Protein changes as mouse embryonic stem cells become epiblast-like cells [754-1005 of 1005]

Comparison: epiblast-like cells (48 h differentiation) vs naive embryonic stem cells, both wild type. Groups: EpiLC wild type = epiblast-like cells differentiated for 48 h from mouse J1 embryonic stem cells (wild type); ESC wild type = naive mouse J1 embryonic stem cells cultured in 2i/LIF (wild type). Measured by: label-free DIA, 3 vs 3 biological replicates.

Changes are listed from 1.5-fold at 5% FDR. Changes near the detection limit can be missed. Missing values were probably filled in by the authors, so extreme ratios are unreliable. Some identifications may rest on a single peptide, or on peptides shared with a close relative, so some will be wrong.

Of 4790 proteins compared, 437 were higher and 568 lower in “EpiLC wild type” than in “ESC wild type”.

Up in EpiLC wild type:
Gene name	Protein	Factor	Consistent replicates	q
Nol12	Nucleolar protein 12	1.6-fold	3/3	0.02
Spats2	Spermatogenesis-associated serine-rich protein 2	1.6-fold	3/3	0.006
Ttf2	Transcription termination factor 2	1.6-fold	3/3	0.004
Krt8	Keratin, type II cytoskeletal 8	1.6-fold	3/3	0.005
Gclc	Glutamate--cysteine ligase catalytic subunit	1.6-fold	3/3	0.001
Rbm3	RNA-binding protein 3	1.6-fold	3/3	0.0009
Dhps	Deoxyhypusine synthase	1.6-fold	3/3	0.0009
Cand2	Cullin-associated NEDD8-dissociated protein 2	1.6-fold	3/3	0.01
Ehmt1	Histone-lysine N-methyltransferase EHMT1	1.6-fold	3/3	0.01
Arl14ep	ARL14 effector protein	1.6-fold	3/3	0.03
Lss	Lanosterol synthase	1.5-fold	3/3	0.0008
Nap1l1	Nucleosome assembly protein 1-like 1	1.5-fold	3/3	0.001
Dnaja1	DnaJ homolog subfamily A member 1	1.5-fold	3/3	0.002
Abcg2	Broad substrate specificity ATP-binding cassette transporter ABCG2	1.5-fold	3/3	0.006
Lhpp	Phospholysine phosphohistidine inorganic pyrophosphate phosphatase	1.5-fold	3/3	0.007
Rpusd4	Pseudouridylate synthase RPUSD4, mitochondrial	1.5-fold	3/3	0.04
Pmm1	Phosphomannomutase 1	1.5-fold	3/3	0.006
Kif22	Kinesin-like protein KIF22	1.5-fold	3/3	0.001
RO60	RNA-binding protein Ro60	1.5-fold	3/3	0.04
Mrm3	rRNA methyltransferase 3, mitochondrial	1.5-fold	3/3	0.001
Cd2bp2	CD2 antigen cytoplasmic tail-binding protein 2	1.5-fold	3/3	0.006
Idi1	Isopentenyl-diphosphate Delta-isomerase 1	1.5-fold	3/3	0.002
Swi5	DNA repair protein SWI5 homolog	1.5-fold	3/3	0.002
Manf	Mesencephalic astrocyte-derived neurotrophic factor	1.5-fold	3/3	0.002
Surf2	Surfeit locus protein 2	1.5-fold	3/3	0.04
Adss2	Adenylosuccinate synthetase isozyme 2	1.5-fold	3/3	0.0009
Mre11	Double-strand break repair protein MRE11	1.5-fold	3/3	0.003
Wdr74	WD repeat-containing protein 74	1.5-fold	3/3	0.001
Rpl10	Large ribosomal subunit protein uL16	1.5-fold	3/3	0.003
Drg1	Developmentally-regulated GTP-binding protein 1	1.5-fold	3/3	0.002
C1galt1c1	C1GALT1-specific chaperone 1	1.5-fold	3/3	0.03
Rrm2	Ribonucleoside-diphosphate reductase subunit M2	1.5-fold	3/3	0.005
Carhsp1	Calcium-regulated heat stable protein 1	1.5-fold	3/3	0.005
Ubxn2b	UBX domain-containing protein 2B	1.5-fold	3/3	0.01
Gstt2	Glutathione S-transferase theta-2	1.5-fold	3/3	0.02
Ung	Uracil-DNA glycosylase	1.5-fold	3/3	0.004
Cdc37	Hsp90 co-chaperone Cdc37	1.5-fold	3/3	0.003
Znf219	Zinc finger protein 219	1.5-fold	3/3	0.001
Aftph	Aftiphilin	1.5-fold	3/3	0.04
Ubqln2	Ubiquilin-2	1.5-fold	3/3	0.007
Cyb5a	Cytochrome b5	1.5-fold	3/3	0.001
Paox	Peroxisomal N(1)-acetyl-spermine/spermidine oxidase	1.5-fold	3/3	0.03
Nbn	Nibrin	1.5-fold	3/3	0.01
Yrdc	Threonylcarbamoyl-AMP synthase	1.5-fold	3/3	0.002
Uchl1	Ubiquitin carboxyl-terminal hydrolase isozyme L1	1.5-fold	3/3	0.003
Tfdp1	Transcription factor Dp-1	1.5-fold	3/3	0.01
Zfp956	Zinc finger protein 956	1.5-fold	3/3	0.01
Pgr	Progesterone receptor	1.5-fold	3/3	0.004
Cks1b	Cyclin-dependent kinases regulatory subunit 1	1.5-fold	3/3	0.01
Luc7l	Putative RNA-binding protein Luc7-like 1	1.5-fold	3/3	0.002
Ak6	Adenylate kinase isoenzyme 6	1.5-fold	3/3	0.02
Usp38	Ubiquitin carboxyl-terminal hydrolase 38	1.5-fold	3/3	0.03
Ckap5	Cytoskeleton-associated protein 5	1.5-fold	3/3	0.002
Rbm5	RNA-binding protein 5	1.5-fold	3/3	0.04
Rpl35	Large ribosomal subunit protein uL29	1.5-fold	3/3	0.004
Adat1	tRNA-specific adenosine deaminase 1	1.5-fold	3/3	0.02
Romo1	Reactive oxygen species modulator 1	1.5-fold	3/3	0.05
Pbdc1	Protein PBDC1	1.5-fold	3/3	0.006
Mrfap1	MORF4 family-associated protein 1	1.5-fold	3/3	0.007
Fpgs	Folylpolyglutamate synthase, mitochondrial	1.5-fold	3/3	0.04
Pafah1b1	Platelet-activating factor acetylhydrolase IB subunit beta	1.5-fold	3/3	0.002

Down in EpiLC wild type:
Gene name	Protein	Factor	Consistent replicates	q
Kras	GTPase KRas	1.8-fold	3/3	0.002
Asah1	Acid ceramidase	1.8-fold	3/3	0.001
Aldh3a2	Aldehyde dehydrogenase family 3 member A2	1.8-fold	3/3	0.0005
Zscan26	Zinc finger and SCAN domain-containing protein 26	1.8-fold	3/3	0.01
Brd4	Bromodomain-containing protein 4	1.8-fold	3/3	0.0007
Uggt1	UDP-glucose:glycoprotein glucosyltransferase 1	1.8-fold	3/3	0.003
Rars2	Probable arginine--tRNA ligase, mitochondrial	1.8-fold	3/3	0.002
Katna1	Katanin p60 ATPase-containing subunit A1	1.8-fold	3/3	0.04
Ostf1	Osteoclast-stimulating factor 1	1.8-fold	3/3	0.0006
Ifitm3	Interferon-induced transmembrane protein 3	1.8-fold	3/3	0.005
Ctsd	Cathepsin D	1.8-fold	3/3	0.0009
Actn1	Alpha-actinin-1	1.8-fold	3/3	0.006
Myo10	Unconventional myosin-X	1.8-fold	3/3	0.007
Vps26a	Vacuolar protein sorting-associated protein 26A	1.8-fold	3/3	0.0007
Triap1	TP53-regulated inhibitor of apoptosis 1	1.8-fold	3/3	0.01
Fscn1	Fascin	1.8-fold	3/3	0.0002
Prep	Prolyl endopeptidase	1.8-fold	3/3	0.0003
Cotl1	Coactosin-like protein	1.8-fold	3/3	0.003
Map4k1	Mitogen-activated protein kinase kinase kinase kinase 1	1.8-fold	3/3	0.01
Slc12a7	Solute carrier family 12 member 7	1.8-fold	3/3	0.006
Atf2	Cyclic AMP-dependent transcription factor ATF-2	1.8-fold	3/3	0.04
P3h1	Prolyl 3-hydroxylase 1	1.8-fold	3/3	0.008
Gcdh	Glutaryl-CoA dehydrogenase, mitochondrial	1.8-fold	3/3	0.002
Eed	Polycomb protein EED	1.8-fold	3/3	0.0002
Calu	Calumenin	1.8-fold	3/3	0.0003
Gatd1	Glutamine amidotransferase-like class 1 domain-containing protein 1	1.8-fold	3/3	0.002
Dhrs1	Dehydrogenase/reductase SDR family member 1	1.8-fold	3/3	0.002
Dennd10	DENN domain-containing protein 10	1.8-fold	3/3	0.004
Mpp1	55 kDa erythrocyte membrane protein	1.8-fold	3/3	0.002
Mroh1	Maestro heat-like repeat-containing protein family member 1	1.8-fold	3/3	0.04
Add3	Gamma-adducin	1.8-fold	3/3	0.01
Tpd52	Tumor protein D52	1.8-fold	3/3	0.001
Slc25a1	Tricarboxylate transport protein, mitochondrial	1.8-fold	3/3	0.0004
Kdm3b	Lysine-specific demethylase 3B	1.8-fold	3/3	0.0007
Hs1bp3	HCLS1-binding protein 3	1.8-fold	3/3	0.001
Galm	Galactose mutarotase	1.8-fold	3/3	0.0003
Itga6	Integrin alpha-6	1.7-fold	3/3	0.0004
Atp5mg	ATP synthase F(0) complex subunit g, mitochondrial	1.7-fold	3/3	0.0006
Tcea3	Transcription elongation factor A protein 3	1.7-fold	3/3	0.002
Vdac3	Non-selective voltage-gated ion channel VDAC3	1.7-fold	3/3	0.0005
Terf2ip	Telomeric repeat-binding factor 2-interacting protein 1	1.7-fold	3/3	0.009
Pkp4	Plakophilin-4	1.7-fold	3/3	0.03
Utp14a	U3 small nucleolar RNA-associated protein 14 homolog A	1.7-fold	3/3	0.0003
Gm10073		1.7-fold	3/3	0.01
Trh	Pro-thyrotropin-releasing hormone	1.7-fold	3/3	0.007
Mdh1	Malate dehydrogenase, cytoplasmic	1.7-fold	3/3	0.0003
Coq9	Ubiquinone biosynthesis protein COQ9, mitochondrial	1.7-fold	3/3	0.02
Spryd4	SPRY domain-containing protein 4	1.7-fold	3/3	0.0008
Tubb3	Tubulin beta-3 chain	1.7-fold	3/3	0.0005
Vdac1	Non-selective voltage-gated ion channel VDAC1	1.7-fold	3/3	0.0003
Apool	MICOS complex subunit Mic27	1.7-fold	3/3	0.003
Gnpda2	Glucosamine-6-phosphate deaminase 2	1.7-fold	3/3	0.02
Tmx2	Thioredoxin-related transmembrane protein 2	1.7-fold	3/3	0.0004
Dnajc24	DnaJ homolog subfamily C member 24	1.7-fold	3/3	0.02
Rnaset2a/Rnaset2b	Ribonuclease T2-A	1.7-fold	3/3	0.05
Iah1	Isoamyl acetate-hydrolyzing esterase 1 homolog	1.7-fold	3/3	0.01
Ppic	Peptidyl-prolyl cis-trans isomerase C	1.7-fold	3/3	0.01
Snx1	Sorting nexin-1	1.7-fold	3/3	0.0002
Acadsb	Short/branched chain specific acyl-CoA dehydrogenase, mitochondrial	1.7-fold	3/3	0.006
Pced1a/Pced1b	PC-esterase domain-containing protein 1A	1.7-fold	3/3	0.04
Ppp1r12c	Protein phosphatase 1 regulatory subunit 12C	1.7-fold	3/3	0.05
Nup210	Nuclear pore membrane glycoprotein 210	1.7-fold	3/3	0.0003
Nsa2	Ribosome biogenesis protein NSA2 homolog	1.7-fold	3/3	0.001
Cox6a1	Cytochrome c oxidase subunit 6A1, mitochondrial	1.7-fold	3/3	0.002
Ddx50	ATP-dependent RNA helicase DDX50	1.7-fold	3/3	0.002
Slc25a13	Electrogenic aspartate/glutamate antiporter SLC25A13, mitochondrial	1.7-fold	3/3	0.004
Ephb4	Ephrin type-B receptor 4	1.7-fold	3/3	0.04
Cdk5rap3	CDK5 regulatory subunit-associated protein 3	1.7-fold	3/3	0.003
Pdha1	Pyruvate dehydrogenase E1 component subunit alpha, somatic form, mitochondrial	1.7-fold	3/3	0.0003
Fxr1	RNA-binding protein FXR1	1.7-fold	3/3	0.0002
Mideas	Mitotic deacetylase associated SANT domain protein	1.7-fold	3/3	0.03
Usp9x	Ubiquitin carboxyl-terminal hydrolase 9X	1.7-fold	3/3	0.001
Stxbp3	Syntaxin-binding protein 3	1.7-fold	3/3	0.009
Nfkb1	Nuclear factor NF-kappa-B p105 subunit	1.7-fold	3/3	0.04
Sri	Sorcin	1.7-fold	3/3	0.02
Senp1	Sentrin-specific protease 1	1.7-fold	3/3	0.02
Maoa	Amine oxidase [flavin-containing] A	1.7-fold	3/3	0.0008
Ilk	Scaffold protein ILK	1.7-fold	3/3	0.002
Akap1	A-kinase anchor protein 1, mitochondrial	1.7-fold	3/3	0.001
Atp6v0d1	V-type proton ATPase subunit d 1	1.7-fold	3/3	0.003
Cstb	Cystatin-B	1.7-fold	3/3	0.003
Grb2	Growth factor receptor-bound protein 2	1.7-fold	3/3	0.0009
Sptan1	Spectrin alpha chain, non-erythrocytic 1	1.7-fold	3/3	0.01
Vps35	Vacuolar protein sorting-associated protein 35	1.7-fold	3/3	0.002
Slc1a5	Amino acid transporter	1.6-fold	3/3	0.003
Hsd17b10	3-hydroxyacyl-CoA dehydrogenase type-2	1.6-fold	3/3	0.0007
Nol11	Nucleolar protein 11	1.6-fold	3/3	0.008
Smg7	Nonsense-mediated mRNA decay factor SMG7	1.6-fold	3/3	0.002
H1-1	Histone H1.1	1.6-fold	3/3	0.006
Fam76a	Protein FAM76A	1.6-fold	3/3	0.01
Taf5l	TAF5-like RNA polymerase II p300/CBP-associated factor-associated factor 65 kDa subunit 5L	1.6-fold	3/3	0.02
Ndufa13	NADH dehydrogenase [ubiquinone] 1 alpha subcomplex subunit 13	1.6-fold	3/3	0.0008
Arhgap12	Rho GTPase-activating protein 12	1.6-fold	3/3	0.02
Capns1	Calpain small subunit 1	1.6-fold	3/3	0.001
Pgm1	Phosphoglucomutase-1	1.6-fold	3/3	0.003
Aifm1	Apoptosis-inducing factor 1, mitochondrial	1.6-fold	3/3	0.0004
Plcb4	1-phosphatidylinositol 4,5-bisphosphate phosphodiesterase	1.6-fold	3/3	0.03
Coro1b	Coronin-1B	1.6-fold	3/3	0.0004
Tmem14c	Transmembrane protein 14C	1.6-fold	3/3	0.008
Esyt1	Extended synaptotagmin-1	1.6-fold	3/3	0.03
Dcps	m7GpppX diphosphatase	1.6-fold	3/3	0.0008
Dmd	Dystrophin Dp71a	1.6-fold	3/3	0.02
Impa2	Inositol monophosphatase 2	1.6-fold	3/3	0.002
Slc12a2	Solute carrier family 12 member 2	1.6-fold	3/3	0.003
Mtch2	Mitochondrial carrier homolog 2	1.6-fold	3/3	0.01
Phyh	Phytanoyl-CoA dioxygenase, peroxisomal	1.6-fold	3/3	0.01
Psph	Phosphoserine phosphatase	1.6-fold	3/3	0.004
Sh3gl2	Endophilin-A1	1.6-fold	3/3	0.01
Niban2	Protein Niban 2	1.6-fold	3/3	0.005
Stx8	Syntaxin-8	1.6-fold	3/3	0.03
Dppa5a	Developmental pluripotency-associated protein 5A	1.6-fold	3/3	0.0009
Nhp2	H/ACA ribonucleoprotein complex subunit 2	1.6-fold	3/3	0.001
Gstm2	Glutathione S-transferase Mu 2	1.6-fold	3/3	0.0006
Enah	Protein enabled homolog	1.6-fold	3/3	0.0008
Brd9	Bromodomain-containing protein 9	1.6-fold	3/3	0.01
Esco2	N-acetyltransferase ESCO2	1.6-fold	3/3	0.008
Iars2	Isoleucine--tRNA ligase, mitochondrial	1.6-fold	3/3	0.002
Commd3	COMM domain-containing protein 3	1.6-fold	3/3	0.003
Dhtkd1	2-oxoadipate dehydrogenase complex component E1	1.6-fold	3/3	0.003
Epop	Elongin BC and Polycomb repressive complex 2-associated protein	1.6-fold	3/3	0.01
Hspb1	Heat shock protein beta-1	1.6-fold	3/3	0.0008
Hk2	Hexokinase-2	1.6-fold	3/3	0.001
Glipr2	Golgi-associated plant pathogenesis-related protein 1	1.6-fold	3/3	0.01
Idh1	Isocitrate dehydrogenase [NADP] cytoplasmic	1.6-fold	3/3	0.001
Gm56451	Predicted gene, 56451	1.6-fold	3/3	0.03
Aco1	Cytoplasmic aconitate hydratase	1.6-fold	3/3	0.002
Csrp1	Cysteine and glycine-rich protein 1	1.6-fold	3/3	0.002
Nsf	Vesicle-fusing ATPase	1.6-fold	3/3	0.0008
Nsmce2	E3 SUMO-protein ligase NSE2	1.6-fold	3/3	0.02
Snx6	Sorting nexin-6	1.6-fold	3/3	0.001
Gpx4	Phospholipid hydroperoxide glutathione peroxidase GPX4	1.6-fold	3/3	0.003
Bag3	BAG family molecular chaperone regulator 3	1.6-fold	3/3	0.004
Abcc4	ATP-binding cassette sub-family C member 4	1.6-fold	3/3	0.01
Ndufa7	NADH dehydrogenase [ubiquinone] 1 alpha subcomplex subunit 7	1.6-fold	3/3	0.02
Map4	Microtubule-associated protein 4	1.6-fold	3/3	0.0003
Ap3s1	AP-3 complex subunit sigma-1	1.6-fold	3/3	0.03
Yae1d1	Yae1 domain containing 1	1.6-fold	3/3	0.04
Pak4	Serine/threonine-protein kinase PAK 4	1.6-fold	3/3	0.004
Znf740	Zinc finger protein 740	1.6-fold	3/3	0.04
Anapc7	Anaphase-promoting complex subunit 7	1.6-fold	3/3	0.007
Lgals1	Galectin-1	1.6-fold	3/3	0.001
Necap1	Adaptin ear-binding coat-associated protein 1	1.6-fold	3/3	0.006
Nars1	Asparagine--tRNA ligase, cytoplasmic	1.6-fold	3/3	0.0003
Slk	STE20-like serine/threonine-protein kinase	1.6-fold	3/3	0.01
Arvcf	Splicing regulator ARVCF	1.6-fold	3/3	0.03
Diaph2	Protein diaphanous homolog 2	1.6-fold	3/3	0.02
Ehd1	EH domain-containing protein 1	1.6-fold	3/3	0.0005
Txndc12	Thioredoxin domain-containing protein 12	1.6-fold	3/3	0.002
Fkbp15	FK506-binding protein 15	1.6-fold	3/3	0.01
Stmn1	Stathmin	1.6-fold	3/3	0.005
Deptor	DEP domain-containing mTOR-interacting protein	1.6-fold	3/3	0.009
Acyp1	Acylphosphatase-1	1.6-fold	3/3	0.007
Ndufa4	Cytochrome c oxidase subunit NDUFA4	1.6-fold	3/3	0.003
Sco1	Protein SCO1 homolog, mitochondrial	1.6-fold	3/3	0.005
Mtatp8	ATP synthase F(0) complex subunit 8	1.5-fold	3/3	0.003
Acat1	Acetyl-CoA acetyltransferase, mitochondrial	1.5-fold	3/3	0.002
Ndufa11	NADH dehydrogenase [ubiquinone] 1 alpha subcomplex subunit 11	1.5-fold	3/3	0.005
Arhgef18	Rho guanine nucleotide exchange factor 18	1.5-fold	3/3	0.006
Ndufa12	NADH dehydrogenase [ubiquinone] 1 alpha subcomplex subunit 12	1.5-fold	3/3	0.003
Myg1	MYG1 exonuclease	1.5-fold	3/3	0.02
Msi2	RNA-binding protein Musashi homolog 2	1.5-fold	3/3	0.003
Rai14	Ankycorbin	1.5-fold	3/3	0.003
Erlin1	Erlin-1	1.5-fold	3/3	0.01
Ak2	Adenylate kinase 2, mitochondrial	1.5-fold	3/3	0.0004
Aco2	Aconitate hydratase, mitochondrial	1.5-fold	3/3	0.001
Hmgcl	Hydroxymethylglutaryl-CoA lyase, mitochondrial	1.5-fold	3/3	0.001
Plec	Plectin	1.5-fold	3/3	0.002
Ino80	Chromatin-remodeling ATPase INO80	1.5-fold	3/3	0.03
Pdlim1	PDZ and LIM domain protein 1	1.5-fold	3/3	0.003
Gtf2b	Transcription initiation factor IIB	1.5-fold	3/3	0.007
Bcap31	B-cell receptor-associated protein 31	1.5-fold	3/3	0.04
Arhgap1	Rho GTPase-activating protein 1	1.5-fold	3/3	0.001
Suz12	Polycomb protein Suz12	1.5-fold	3/3	0.0008
Pgk1	Phosphoglycerate kinase 1	1.5-fold	3/3	0.007
Sgpl1	Sphingosine-1-phosphate lyase 1	1.5-fold	3/3	0.003
Phf3	PHD finger protein 3	1.5-fold	3/3	0.006
Abi1	Abl interactor 1	1.5-fold	3/3	0.02
Shoc2	Leucine-rich repeat protein SHOC-2	1.5-fold	3/3	0.02
Bckdhb	2-oxoisovalerate dehydrogenase subunit beta, mitochondrial	1.5-fold	3/3	0.004
Afg3l2	Mitochondrial inner membrane m-AAA protease component AFG3L2	1.5-fold	3/3	0.02
Snap23	Synaptosomal-associated protein 23	1.5-fold	3/3	0.04
Ddx17	RNA helicase	1.5-fold	3/3	0.002
Jagn1	Protein jagunal homolog 1	1.5-fold	3/3	0.02
Grhpr	Glyoxylate reductase/hydroxypyruvate reductase	1.5-fold	3/3	0.0008
Aars2	Alanine--tRNA ligase, mitochondrial	1.5-fold	3/3	0.009
Nabp1	SOSS complex subunit B2	1.5-fold	3/3	0.003
Atp1a1	Sodium/potassium-transporting ATPase subunit alpha-1	1.5-fold	3/3	0.006
Fermt2	Fermitin family homolog 2	1.5-fold	3/3	0.005
Commd1	COMM domain-containing protein 1	1.5-fold	3/3	0.03
Eps15l1	Epidermal growth factor receptor substrate 15-like 1	1.5-fold	3/3	0.003
Fam98c	Family with sequence similarity 98, member C	1.5-fold	3/3	0.008